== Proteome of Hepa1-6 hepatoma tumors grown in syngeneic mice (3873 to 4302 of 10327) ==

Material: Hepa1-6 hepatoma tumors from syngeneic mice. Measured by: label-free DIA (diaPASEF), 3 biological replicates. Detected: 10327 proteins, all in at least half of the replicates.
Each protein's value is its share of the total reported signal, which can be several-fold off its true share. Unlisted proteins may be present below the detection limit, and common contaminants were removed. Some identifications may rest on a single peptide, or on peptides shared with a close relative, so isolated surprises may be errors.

- Peripheral plasma membrane protein CASK (Cask)	27 ppm
- ATP-binding cassette sub-family F member 3 (Abcf3)	27 ppm
- Carboxyl-terminal PDZ ligand of neuronal nitric oxide synthase protein (Nos1ap)	27 ppm
- DNA-directed RNA polymerase II subunit RPB7 (Polr2g)	27 ppm
- RAC-alpha serine/threonine-protein kinase (Akt1)	27 ppm
- Unconventional myosin-IXa (Myo9a)	27 ppm
- RNA-binding protein 34 (Rbm34)	27 ppm
- Zinc finger and BTB domain-containing protein 11 (Zbtb11)	27 ppm
- 2'-5'-oligoadenylate synthase-like protein 2 (Oasl2)	27 ppm
- DNA-directed RNA polymerase III subunit RPC5 (Polr3e)	27 ppm
- Nucleolar pre-ribosomal-associated protein 1 (Urb1)	27 ppm
- Ribonuclease P protein subunit p38 (Rpp38)	27 ppm
- Mitochondrial assembly of ribosomal large subunit protein 1 (Malsu1)	27 ppm
- Calcium homeostasis endoplasmic reticulum protein (Cherp)	27 ppm
- Growth factor receptor-bound protein 7 (Grb7)	27 ppm
- Mediator of RNA polymerase II transcription subunit 17 (Med17)	27 ppm
- E3 ubiquitin-protein ligase UBR1 (Ubr1)	27 ppm
- Mitochondrial inner membrane protein OXA1L (Oxa1l)	27 ppm
- Cingulin (Cgn)	27 ppm
- Translational activator of cytochrome c oxidase 1 (Taco1)	27 ppm
- F-box/LRR-repeat protein 20 (Fbxl20)	27 ppm
- Adipose-secreted signaling protein (Adissp)	27 ppm
- Huntingtin-interacting protein 1 (Hip1)	27 ppm
- Armadillo repeat-containing protein 8 (Armc8)	27 ppm
- Active breakpoint cluster region-related protein (Abr)	27 ppm
- Ras-related protein Rab-23 (Rab23)	27 ppm
- BRCA1-A complex subunit Abraxas 1 (Abraxas1)	27 ppm
- Probable ATP-dependent RNA helicase DDX49 (Ddx49)	27 ppm
- Translation machinery-associated protein 16 (Tma16)	27 ppm
- Retinoic acid-induced protein 1 (Rai1)	27 ppm
- Serine/threonine-protein kinase TBK1 (Tbk1)	27 ppm
- Zinc finger protein ZXDC (Zxdc)	27 ppm
- Exportin-4 (Xpo4)	27 ppm
- Neutrophil gelatinase-associated lipocalin (Lcn2)	27 ppm
- Collagen alpha-1(III) chain (Col3a1)	27 ppm
- RNA polymerase II subunit A C-terminal domain phosphatase (Ctdp1)	27 ppm
- Pecanex-like protein 4 (Pcnx4)	27 ppm
- Mortality factor 4-like protein 2 (Morf4l2)	27 ppm
- Integral membrane protein 2B (Itm2b)	27 ppm
- von Willebrand factor A domain-containing protein 1 (Vwa1)	27 ppm
- Glycolipid transfer protein (Gltp)	27 ppm
- ADP-ribosylation factor 2 (Arf2)	27 ppm
- Arf-GAP with SH3 domain, ANK repeat and PH domain-containing protein 1 (Asap1)	27 ppm
- Methylmalonate-semialdehyde/malonate-semialdehyde dehydrogenase [acylating], mitochondrial (Aldh6a1)	27 ppm
- Syntaxin-17 (Stx17)	27 ppm
- 5'-nucleotidase domain-containing protein 1 (Nt5dc1)	27 ppm
- HEAT repeat-containing protein 5A (Heatr5a)	27 ppm
- Glucocorticoid receptor (Nr3c1)	27 ppm
- ATP-dependent RNA helicase DHX29 (Dhx29)	27 ppm
- Rho-related GTP-binding protein RhoQ (Rhoq)	26 ppm
- Testis-expressed protein 264 homolog (Tex264)	26 ppm
- Tubulin-specific chaperone E (Tbce)	26 ppm
- CST complex subunit CTC1 (Ctc1)	26 ppm
- Epithelial cell adhesion molecule (Epcam)	26 ppm
- [Pyruvate dehydrogenase [acetyl-transferring]]-phosphatase 1, mitochondrial (Pdp1)	26 ppm
- Phosphatidylinositol 4-kinase type 2-beta (Pi4k2b)	26 ppm
- Ribosomal protein S6 kinase alpha-4 (Rps6ka4)	26 ppm
- Tyrosine-protein kinase JAK1 (Jak1)	26 ppm
- HCLS1-associated protein X-1 (Hax1)	26 ppm
- RNA-binding protein 5 (Rbm5)	26 ppm
- Vacuolar protein sorting-associated protein 18 homolog (Vps18)	26 ppm
- Endonuclease G, mitochondrial (Endog)	26 ppm
- Hydroxysteroid dehydrogenase-like protein 2 (Hsdl2)	26 ppm
- Metalloproteinase inhibitor 3 (Timp3)	26 ppm
- Gamma-tubulin complex component 3 (Tubgcp3)	26 ppm
- Stromal cell-derived factor 2-like protein 1 (Sdf2l1)	26 ppm
- RWD domain-containing protein 4 (Rwdd4)	26 ppm
- Ubiquitin carboxyl-terminal hydrolase 15 (Usp15)	26 ppm
- Inactive C-alpha-formylglycine-generating enzyme 2 (Sumf2)	26 ppm
- Protein PET117 homolog, mitochondrial (Pet117)	26 ppm
- Ribosome-releasing factor 2, mitochondrial (Gfm2)	26 ppm
- Adhesion G protein-coupled receptor E5 (Adgre5)	26 ppm
- Lysosomal dipeptide transporter MFSD1 (Mfsd1)	26 ppm
- E3 ubiquitin-protein ligase listerin (Ltn1)	26 ppm
- Ribonucleoside-diphosphate reductase subunit M2 B (Rrm2b)	26 ppm
- Olfactomedin-like protein 3 (Olfml3)	26 ppm
- Translation initiation factor IF-3, mitochondrial (Mtif3)	26 ppm
- Coronin-2A (Coro2a)	26 ppm
- Tissue-type plasminogen activator (Plat)	26 ppm
- Rab proteins geranylgeranyltransferase component A 1 (Chm)	26 ppm
- Mediator of RNA polymerase II transcription subunit 1 (Med1)	26 ppm
- Ribosomal protein eL22-like 1 (Rpl22l1)	26 ppm
- NLR family member X1 (Nlrx1)	26 ppm
- Laminin subunit alpha-5 (Lama5)	26 ppm
- Optic atrophy 3 protein homolog (Opa3)	26 ppm
- Actin-binding LIM protein 1 (Ablim1)	26 ppm
- Cytochrome P450 4F3 (Cyp4f3)	26 ppm
- Negative elongation factor A (Nelfa)	26 ppm
- Platelet factor 4 (Pf4)	26 ppm
- Protein Abitram (Abitram)	26 ppm
- Neurocalcin-delta (Ncald)	26 ppm
- GRAM domain-containing protein 4 (Gramd4)	26 ppm
- Dol-P-Glc:Glc(2)Man(9)GlcNAc(2)-PP-Dol alpha-1,2-glucosyltransferase (Alg10b)	26 ppm
- E3 ubiquitin-protein ligase ZNRF3 (Znrf3)	26 ppm
- Protein UXT (Uxt)	26 ppm
- Condensin complex subunit 2 (Ncaph)	26 ppm
- Germinal-center associated nuclear protein (Mcm3ap)	26 ppm
- RNA N(6)-adenosine-methyltransferase METTL16 (Mettl16)	26 ppm
- Myeloid cell nuclear differentiation antigen-like protein (Mndal)	26 ppm
- Zinc finger protein 592 (Znf592)	26 ppm
- Lysosomal thioesterase PPT2 (Ppt2)	26 ppm
- Translocating chain-associated membrane protein 2 (Tram2)	26 ppm
- Transcription initiation factor TFIID subunit 9 (Taf9)	26 ppm
- Melanoma-associated antigen D1 (Maged1)	26 ppm
- Charged multivesicular body protein 4c (Chmp4c)	26 ppm
- Transmembrane protein 168 (Tmem168)	26 ppm
- ATP-dependent DNA/RNA helicase DHX36 (Dhx36)	26 ppm
- Caveolae-associated protein 3 (Cavin3)	26 ppm
- Nuclear factor 1 C-type (Nfic)	26 ppm
- Alpha-1,3-mannosyl-glycoprotein 2-beta-N-acetylglucosaminyltransferase (Mgat1)	26 ppm
- Calcium/calmodulin-dependent protein kinase type II subunit gamma (Camk2g)	26 ppm
- ATP synthase F(0) complex subunit a (Mtatp6)	26 ppm
- Rhotekin (Rtkn)	26 ppm
- Zinc finger BED domain-containing protein 6 (Zbed6)	26 ppm
- Transcriptional repressor p66 alpha (Gatad2a)	26 ppm
- Small ribosomal subunit protein mS26 (Mrps26)	26 ppm
- Large ribosomal subunit protein uL3m (Mrpl3)	26 ppm
- Cysteine protease ATG4B (Atg4b)	26 ppm
- ATPase family gene 2 protein homolog A (Afg2a)	26 ppm
- Ras-related protein Rab-34 (Rab34)	26 ppm
- Mediator of RNA polymerase II transcription subunit 14 (Med14)	26 ppm
- PRA1 family protein 2 (Praf2)	26 ppm
- Inter-alpha-trypsin inhibitor heavy chain H1 (Itih1)	26 ppm
- Cytohesin-2 (Cyth2)	26 ppm
- PALM2-AKAP2 fusion protein (Pakap)	26 ppm
- Cofilin-2 (Cfl2)	26 ppm
- tRNA (34-2'-O)-methyltransferase regulator WDR6 (Wdr6)	26 ppm
- Plexin-B3 (Plxnb3)	26 ppm
- Anoctamin-1 (Ano1)	26 ppm
- Golgi SNAP receptor complex member 1 (Gosr1)	26 ppm
- Glycoprotein-N-acetylgalactosamine 3-beta-galactosyltransferase 1 (C1galt1)	26 ppm
- Neurofibromin (Nf1)	25 ppm
- Ribonuclease P protein subunit p29 (Pop4)	25 ppm
- CDKN2AIP N-terminal-like protein (Cdkn2aipnl)	25 ppm
- Beta-mannosidase (Manba)	25 ppm
- Programmed cell death protein 2 (Pdcd2)	25 ppm
- Pre-mRNA-splicing factor SYF2 (Syf2)	25 ppm
- General transcription factor 3C polypeptide 1 (Gtf3c1)	25 ppm
- Probable glutathione peroxidase 8 (Gpx8)	25 ppm
- Gamma-aminobutyric acid receptor-associated protein-like 2 (Gabarapl2)	25 ppm
- MICOS complex subunit Mic25 (Chchd6)	25 ppm
- cAMP-dependent protein kinase type II-alpha regulatory subunit (Prkar2a)	25 ppm
- Protein SON (Son)	25 ppm
- Transcriptional regulator ATRX (Atrx)	25 ppm
- Phosphatidylinositol 3,4,5-trisphosphate 5-phosphatase 1 (Inpp5d)	25 ppm
- Tax1-binding protein 1 homolog (Tax1bp1)	25 ppm
- L-fucose kinase (Fcsk)	25 ppm
- Guanidinoacetate N-methyltransferase (Gamt)	25 ppm
- TGF-beta-activated kinase 1 and MAP3K7-binding protein 1 (Tab1)	25 ppm
- Mth938 domain-containing protein (Aamdc)	25 ppm
- Cytosolic 10-formyltetrahydrofolate dehydrogenase (Aldh1l1)	25 ppm
- Cytochrome P450 3A13 (Cyp3a13)	25 ppm
- Host cell factor 2 (Hcfc2)	25 ppm
- Nuclear receptor corepressor 2 (Ncor2)	25 ppm
- Nonsense-mediated mRNA decay factor SMG8 (Smg8)	25 ppm
- Glucose 1,6-bisphosphate synthase (Pgm2l1)	25 ppm
- Immunity-related GTPase family Q protein (Irgq)	25 ppm
- Alpha-mannosidase 2C1 (Man2c1)	25 ppm
- Coatomer subunit zeta-2 (Copz2)	25 ppm
- Protein GPR107 (Gpr107)	25 ppm
- Leucine zipper transcription factor-like protein 1 (Lztfl1)	25 ppm
- Alpha-methylacyl-CoA racemase (Amacr)	25 ppm
- THO complex subunit 7 homolog (Thoc7)	25 ppm
- Mannose-6-phosphate isomerase (Mpi)	25 ppm
- Ig kappa chain V-V region MOPC 21 (P01634)	25 ppm
- Leucine-rich repeat and calponin homology domain-containing protein 4 (Lrch4)	25 ppm
- CLIP-associating protein 1 (Clasp1)	25 ppm
- Adenylosuccinate synthetase isozyme 1 (Adss1)	25 ppm
- Exostosin-2 (Ext2)	25 ppm
- Conserved oligomeric Golgi complex subunit 1 (Cog1)	25 ppm
- Choline-phosphate cytidylyltransferase B (Pcyt1b)	25 ppm
- MAP kinase-activated protein kinase 3 (Mapkapk3)	25 ppm
- Integrator complex subunit 4 (Ints4)	25 ppm
- Leucine-rich repeat flightless-interacting protein 2 (Lrrfip2)	25 ppm
- Ubiquitin-associated domain-containing protein 1 (Ubac1)	25 ppm
- Protein JTB (Jtb)	25 ppm
- Acyl-CoA-binding domain-containing protein 5 (Acbd5)	25 ppm
- Hydroxymethylglutaryl-CoA synthase, mitochondrial (Hmgcs2)	25 ppm
- Small ribosomal subunit protein uS10m (Mrps10)	25 ppm
- Lipopolysaccharide-responsive and beige-like anchor protein (Lrba)	25 ppm
- Cytochrome c oxidase assembly protein COX20, mitochondrial (Cox20)	25 ppm
- Aldehyde dehydrogenase X, mitochondrial (Aldh1b1)	25 ppm
- Coiled-coil domain-containing protein 186 (Ccdc186)	25 ppm
- Partitioning defective 3 homolog (Pard3)	25 ppm
- Rho-associated protein kinase 1 (Rock1)	25 ppm
- Rhomboid-related protein 2 (Rhbdl2)	25 ppm
- E3 ubiquitin-protein ligase UBR2 (Ubr2)	25 ppm
- von Willebrand factor A domain-containing protein 8 (Vwa8)	25 ppm
- Three-prime repair exonuclease 1 (Trex1)	25 ppm
- WW domain-containing adapter protein with coiled-coil (Wac)	25 ppm
- NADH-ubiquinone oxidoreductase chain 4 (Mtnd4)	25 ppm
- Unconventional myosin-Vb (Myo5b)	25 ppm
- Monocarboxylate transporter 4 (Slc16a3)	25 ppm
- Ras-related GTP-binding protein C (Rragc)	25 ppm
- H-2 class I histocompatibility antigen, Q7 alpha chain (H2-Q7)	25 ppm
- Ankyrin repeat domain-containing protein SOWAHC (Sowahc)	25 ppm
- Nucleus accumbens-associated protein 1 (Nacc1)	25 ppm
- Arfaptin-2 (Arfip2)	25 ppm
- Neurogenic locus notch homolog protein 3 (Notch3)	25 ppm
- DNA-directed RNA polymerases I, II, and III subunit RPABC5 (Polr2l)	25 ppm
- rRNA-processing protein FCF1 homolog (Fcf1)	25 ppm
- Steryl-sulfatase (Sts)	25 ppm
- BTB/POZ domain-containing adapter for CUL3-mediated RhoA degradation protein 3 (Kctd10)	25 ppm
- Nesprin-2 (Syne2)	25 ppm
- Selenocysteine-specific elongation factor (Eefsec)	24 ppm
- Glutamyl-tRNA(Gln) amidotransferase subunit B, mitochondrial (Gatb)	24 ppm
- E3 ubiquitin-protein ligase RING2 (Rnf2)	24 ppm
- Pleckstrin homology domain-containing family F member 1 (Plekhf1)	24 ppm
- Serine/threonine-protein kinase TAO1 (Taok1)	24 ppm
- Serine/threonine-protein kinase 10 (Stk10)	24 ppm
- tRNA (adenine(58)-N(1))-methyltransferase non-catalytic subunit TRM6 (Trmt6)	24 ppm
- CD5 antigen-like (Cd5l)	24 ppm
- C4b-binding protein (C4bpa)	24 ppm
- Troponin T, fast skeletal muscle (Tnnt3)	24 ppm
- Regulator of MON1-CCZ1 complex (Rmc1)	24 ppm
- Calcium uptake protein 2, mitochondrial (Micu2)	24 ppm
- Vacuolar fusion protein CCZ1 homolog (Ccz1)	24 ppm
- Serine/threonine-protein phosphatase 4 regulatory subunit 2 (Ppp4r2)	24 ppm
- Ubiquitin-conjugating enzyme E2 J1 (Ube2j1)	24 ppm
- 5-formyltetrahydrofolate cyclo-ligase (Mthfs)	24 ppm
- Acetyl-coenzyme A transporter 1 (Slc33a1)	24 ppm
- DISP complex protein LRCH3 (Lrch3)	24 ppm
- Exocyst complex component 6B (Exoc6b)	24 ppm
- Low density lipoprotein receptor adapter protein 1 (Ldlrap1)	24 ppm
- Transmembrane protein 70, mitochondrial (Tmem70)	24 ppm
- cGMP-inhibited 3',5'-cyclic phosphodiesterase 3A (Pde3a)	24 ppm
- Aurora kinase B (Aurkb)	24 ppm
- BLOC-1-related complex subunit 5 (Borcs5)	24 ppm
- Inactive tyrosine-protein kinase PEAK1 (Peak1)	24 ppm
- Thioredoxin-like protein 4A (Txnl4a)	24 ppm
- Bromodomain-containing protein 3 (Brd3)	24 ppm
- 5-cytosine rRNA methyltransferase NSUN4 (Nsun4)	24 ppm
- Semaphorin-7A (Sema7a)	24 ppm
- Kelch-like ECH-associated protein 1 (Keap1)	24 ppm
- Transcription factor MafG (Mafg)	24 ppm
- Stabilin-1 (Stab1)	24 ppm
- Creatine kinase S-type, mitochondrial (Ckmt2)	24 ppm
- NAD kinase 2, mitochondrial (Nadk2)	24 ppm
- Palmitoyltransferase ZDHHC13 (Zdhhc13)	24 ppm
- N-alpha-acetyltransferase 30 (Naa30)	24 ppm
- Chromatin target of PRMT1 protein (Chtop)	24 ppm
- CDP-diacylglycerol--glycerol-3-phosphate 3-phosphatidyltransferase, mitochondrial (Pgs1)	24 ppm
- Neutrophil elastase (Elane)	24 ppm
- Serine/threonine-protein phosphatase 2A 65 kDa regulatory subunit A beta isoform (Ppp2r1b)	24 ppm
- Homeobox protein cut-like 1 (Cux1)	24 ppm
- 1-acyl-sn-glycerol-3-phosphate acyltransferase gamma (Agpat3)	24 ppm
- Sterile alpha motif domain-containing protein 9-like (Samd9l)	24 ppm
- Eukaryotic translation initiation factor 3 subunit J-A (Eif3j1)	24 ppm
- La-related protein 4B (Larp4b)	24 ppm
- Ubiquitin-conjugating enzyme E2 G2 (Ube2g2)	24 ppm
- Dipeptidyl peptidase 9 (Dpp9)	24 ppm
- Zinc finger ZZ-type and EF-hand domain-containing protein 1 (Zzef1)	24 ppm
- Poly(A) RNA polymerase, mitochondrial (Mtpap)	24 ppm
- ADP-ribose glycohydrolase MACROD1 (Macrod1)	24 ppm
- COMM domain-containing protein 4 (Commd4)	24 ppm
- Sentrin-specific protease 3 (Senp3)	24 ppm
- Nonsense-mediated mRNA decay factor SMG5 (Smg5)	24 ppm
- Deoxyribose-phosphate aldolase (Dera)	24 ppm
- Alpha-mannosidase 2x (Man2a2)	24 ppm
- Myelin protein P0 (Mpz)	24 ppm
- Deoxyribonuclease-1-like 1 (Dnase1l1)	24 ppm
- Transmembrane protein 209 (Tmem209)	24 ppm
- Carnosine N-methyltransferase (Carnmt1)	24 ppm
- Integrator complex subunit 8 (Ints8)	24 ppm
- Phosphatidylinositol-3,5-bisphosphate 3-phosphatase MTMR3 (Mtmr3)	24 ppm
- Transcription factor Sp1 (Sp1)	24 ppm
- Cyclin-dependent kinase 2-associated protein 1 (Cdk2ap1/Cdk2ap2)	24 ppm
- Selenoprotein N (Selenon)	24 ppm
- Transmembrane 9 superfamily member 1 (Tm9sf1)	24 ppm
- BAR/IMD domain-containing adapter protein 2 (Baiap2)	24 ppm
- Protein YIPF6 (Yipf6)	24 ppm
- Liprin-alpha-3 (Ppfia3)	24 ppm
- Ferroptosis suppressor protein 1 (Aifm2)	24 ppm
- GDP-Man:Man(3)GlcNAc(2)-PP-Dol alpha-1,2-mannosyltransferase (Alg11)	24 ppm
- Complex I intermediate-associated protein 30, mitochondrial (Ndufaf1)	24 ppm
- Centromere-associated protein E (Cenpe)	24 ppm
- Oxysterol-binding protein-related protein 3 (Osbpl3)	24 ppm
- Regulatory-associated protein of mTOR (Rptor)	23 ppm
- Centromere protein C (Cenpc)	23 ppm
- EEF1A lysine methyltransferase 2 (Eef1akmt2)	23 ppm
- NHS-like protein 3 (Nhsl3)	23 ppm
- Bromodomain adjacent to zinc finger domain protein 1A (Baz1a)	23 ppm
- Ribonuclease P protein subunit p20 (Pop7)	23 ppm
- Rab5 GDP/GTP exchange factor (Rabgef1)	23 ppm
- Phosphatidylcholine transfer protein (Pctp)	23 ppm
- Melanoma inhibitory activity protein 2 (Mia2)	23 ppm
- Terminal uridylyltransferase 4 (Tut4)	23 ppm
- Centromere/kinetochore protein zw10 homolog (Zw10)	23 ppm
- Rho GTPase-activating protein 27 (Arhgap27)	23 ppm
- Protein EFR3 homolog A (Efr3a)	23 ppm
- Keratinocyte-associated transmembrane protein 2 (Kct2)	23 ppm
- Mitochondrial import inner membrane translocase subunit Tim21 (Timm21)	23 ppm
- (E3-independent) E2 ubiquitin-conjugating enzyme UBE2O (Ube2o)	23 ppm
- Rho guanine nucleotide exchange factor 15 (Arhgef15)	23 ppm
- Poly(ADP-ribose) glycohydrolase (Parg)	23 ppm
- Four and a half LIM domains protein 2 (Fhl2)	23 ppm
- Ig kappa chain V-IV region S107B (P01680)	23 ppm
- Large ribosomal subunit protein bL27m (Mrpl27)	23 ppm
- DnaJ homolog subfamily C member 5 (Dnajc5)	23 ppm
- Pre-mRNA 3'-end-processing factor FIP1 (Fip1l1)	23 ppm
- PHD finger protein 10 (Phf10)	23 ppm
- Putative ATP-dependent RNA helicase DHX57 (Dhx57)	23 ppm
- Ras and Rab interactor 1 (Rin1)	23 ppm
- Lysyl oxidase homolog 3 (Loxl3)	23 ppm
- Cytosolic phospholipase A2 (Pla2g4a)	23 ppm
- Mitotic-spindle organizing protein 1 (Mzt1)	23 ppm
- Sideroflexin-1 (Sfxn1)	23 ppm
- E3 ubiquitin-protein ligase UHRF1 (Uhrf1)	23 ppm
- Speckle targeted PIP5K1A-regulated poly(A) polymerase (Tut1)	23 ppm
- Low-density lipoprotein receptor-related protein 4 (Lrp4)	23 ppm
- Malonyl-CoA decarboxylase, mitochondrial (Mlycd)	23 ppm
- Vacuolar protein sorting-associated protein 37C (Vps37c)	23 ppm
- CLIP-associating protein 2 (Clasp2)	23 ppm
- Bromodomain adjacent to zinc finger domain protein 2A (Baz2a)	23 ppm
- Lysosomal-associated transmembrane protein 4A (Laptm4a)	23 ppm
- General transcription factor IIH subunit 4 (Gtf2h4)	23 ppm
- UPF0235 protein C15orf40 homolog (Q9CRC3)	23 ppm
- Protein XRP2 (Rp2)	23 ppm
- WD repeat domain phosphoinositide-interacting protein 1 (Wipi1)	23 ppm
- Glutaminyl-peptide cyclotransferase-like protein (Qpctl)	23 ppm
- Serine/threonine-protein kinase VRK3 (Vrk3)	23 ppm
- Alpha-ketoglutarate-dependent dioxygenase alkB homolog 3 (Alkbh3)	23 ppm
- Acyl-CoA:lysophosphatidylglycerol acyltransferase 1 (Lpgat1)	23 ppm
- Microsomal glutathione S-transferase 2 (Mgst2)	23 ppm
- Activating signal cointegrator 1 complex subunit 1 (Ascc1)	23 ppm
- RNA polymerase-associated protein LEO1 (Leo1)	23 ppm
- Target of EGR1 protein 1 (Toe1)	23 ppm
- Cell division cycle 7-related protein kinase (Cdc7)	23 ppm
- Protein O-glucosyltransferase 3 (Poglut3)	23 ppm
- Fructose-bisphosphate aldolase C (Aldoc)	23 ppm
- Elongator complex protein 4 (Elp4)	23 ppm
- Integrin alpha-IIb (Itga2b)	23 ppm
- Probable RNA polymerase II nuclear localization protein SLC7A6OS (Slc7a6os)	23 ppm
- Serine/threonine-protein kinase 38 (Stk38)	23 ppm
- Calcium/calmodulin-dependent protein kinase type 1 (Camk1)	23 ppm
- Phosphoserine phosphatase (Psph)	23 ppm
- Interferon regulatory factor 6 (Irf6)	23 ppm
- F-box/WD repeat-containing protein 1A (Btrc)	23 ppm
- Fermitin family homolog 1 (Fermt1)	23 ppm
- Heparan sulfate 2-O-sulfotransferase 1 (Hs2st1)	23 ppm
- Leucine-rich repeat and calponin homology domain-containing protein 1 (Lrch1)	23 ppm
- Protein PAT1 homolog 1 (Patl1)	23 ppm
- Sortilin (Sort1)	23 ppm
- Myotubularin-related protein 9 (Mtmr9)	23 ppm
- H-2 class I histocompatibility antigen, Q10 alpha chain (H2-Q10)	23 ppm
- DNA-directed RNA polymerase III subunit RPC3 (Polr3c)	23 ppm
- Mediator of RNA polymerase II transcription subunit 13-like (Med13l)	23 ppm
- Gamma-aminobutyric acid receptor-associated protein (Gabarap)	23 ppm
- DNA topoisomerase 3-beta-1 (Top3b)	23 ppm
- Volume-regulated anion channel subunit LRRC8A (Lrrc8a)	23 ppm
- Vacuolar protein sorting-associated protein 53 homolog (Vps53)	23 ppm
- DnaJ homolog subfamily B member 12 (Dnajb12)	23 ppm
- Protein 4.2 (Epb42)	23 ppm
- Huntingtin-interacting protein K (Hypk)	23 ppm
- Activating signal cointegrator 1 complex subunit 2 (Ascc2)	23 ppm
- Stromal interaction molecule 2 (Stim2)	23 ppm
- Neutrophil cytosol factor 4 (Ncf4)	23 ppm
- Rho guanine nucleotide exchange factor 10-like protein (Arhgef10l)	23 ppm
- Two pore calcium channel protein 1 (Tpcn1)	23 ppm
- Ephrin type-B receptor 4 (Ephb4)	23 ppm
- Vesicle transport protein SFT2B (Sft2d2)	23 ppm
- ATP-dependent DNA helicase DDX31 (Ddx31)	23 ppm
- Torsin-1A-interacting protein 2 (Tor1aip2)	23 ppm
- Kelch domain-containing protein 4 (Klhdc4)	23 ppm
- Pleckstrin homology domain-containing family F member 2 (Plekhf2)	23 ppm
- Vacuolar protein sorting-associated protein 41 homolog (Vps41)	23 ppm
- Spliceosome-associated protein CWC15 homolog (Cwc15)	23 ppm
- ATP synthase mitochondrial F1 complex assembly factor 2 (Atpaf2)	23 ppm
- Exosome complex component 10 (Exosc10)	23 ppm
- Fibronectin type III domain-containing protein 3B (Fndc3b)	23 ppm
- Tubulin-specific chaperone cofactor E-like protein (Tbcel)	23 ppm
- Phospholipid phosphatase 3 (Plpp3)	22 ppm
- Integrator complex subunit 5 (Ints5)	22 ppm
- Protein transport protein Sec16A (Sec16a)	22 ppm
- Ubiquitin carboxyl-terminal hydrolase 40 (Usp40)	22 ppm
- Multiple inositol polyphosphate phosphatase 1 (Minpp1)	22 ppm
- Pleckstrin homology domain-containing family A member 2 (Plekha2)	22 ppm
- Large ribosomal subunit protein uL30m (Mrpl30)	22 ppm
- Bax inhibitor 1 (Tmbim6)	22 ppm
- T-cell immunomodulatory protein (Itfg1)	22 ppm
- MHC class II regulatory factor RFX1 (Rfx1)	22 ppm
- Schlafen family member 9 (Slfn9)	22 ppm
- Putative ribosome-binding factor A, mitochondrial (Rbfa)	22 ppm
- Interferon-induced transmembrane protein 3 (Ifitm3)	22 ppm
- E3 ubiquitin-protein ligase HECTD3 (Hectd3)	22 ppm
- Structural maintenance of chromosomes protein 5 (Smc5)	22 ppm
- Numb-like protein (Numbl)	22 ppm
- Methylsterol monooxygenase 1 (Msmo1)	22 ppm
- Protein virilizer homolog (Virma)	22 ppm
- Ubiquitin conjugation factor E4 A (Ube4a)	22 ppm
- Prothymosin alpha (Ptma)	22 ppm
- Collagen alpha-2(V) chain (Col5a2)	22 ppm
- E3 ubiquitin-protein ligase TRIM21 (Trim21)	22 ppm
- Oxaloacetate tautomerase FAHD1, mitochondrial (Fahd1)	22 ppm
- Death-associated protein kinase 3 (Dapk3)	22 ppm
- RNA-binding protein 47 (Rbm47)	22 ppm
- Golgi apparatus membrane protein TVP23 homolog B (Tvp23b)	22 ppm
- Immunoglobulin J chain (Jchain)	22 ppm
- NAD kinase (Nadk)	22 ppm
- EKC/KEOPS complex subunit Lage3 (Lage3)	22 ppm
- Coiled-coil domain-containing protein 134 (Ccdc134)	22 ppm
- 28S rRNA (uridine-N(3))-methyltransferase (Spout1)	22 ppm
- Synaptojanin-1 (Synj1)	22 ppm
- Apolipoprotein C-IV (Apoc4)	22 ppm
- U8 snoRNA-decapping enzyme (Nudt16)	22 ppm
- Ubiquinone biosynthesis protein COQ4 homolog, mitochondrial (Coq4)	22 ppm
- Integrator complex subunit 2 (Ints2)	22 ppm
- Heat shock protein beta-6 (Hspb6)	22 ppm
- Type II inositol 1,4,5-trisphosphate 5-phosphatase (Inpp5b)	22 ppm
- Protein mono-ADP-ribosyltransferase PARP12 (Parp12)	22 ppm
- tRNA-dihydrouridine(47) synthase [NAD(P)(+)]-like (Dus3l)	22 ppm
- Nuclear cap-binding protein subunit 3 (Ncbp3)	22 ppm
- Glucose-induced degradation protein 8 homolog (Gid8)	22 ppm
- Transcobalamin-2 (Tcn2)	22 ppm
- Serine protease inhibitor A3F (Serpina3f)	22 ppm
- Beta-arrestin-2 (Arrb2)	22 ppm
- Ribosome biogenesis protein SLX9 homolog (Slx9)	22 ppm
- Nitric oxide synthase-interacting protein (Nosip)	22 ppm
- Cyclin-dependent kinase 18 (Cdk18)	22 ppm
- Glypican-4 (Gpc4)	22 ppm
- Acyl-coenzyme A diphosphatase FITM2 (Fitm2)	22 ppm
- Rho guanine nucleotide exchange factor 12 (Arhgef12)	22 ppm
- Cell cycle control protein 50A (Tmem30a)	22 ppm
- NEDD8 ultimate buster 1 (Nub1)	22 ppm
- Influenza virus NS1A-binding protein homolog (Ivns1abp)	22 ppm
- Serine dehydratase-like (Sdsl)	22 ppm
- Ubiquitin-associated protein 2 (Ubap2)	22 ppm
- Probable leucine--tRNA ligase, mitochondrial (Lars2)	22 ppm
- BAG family molecular chaperone regulator 5 (Bag5)	22 ppm
- Lethal(2) giant larvae protein homolog 1 (Llgl1)	22 ppm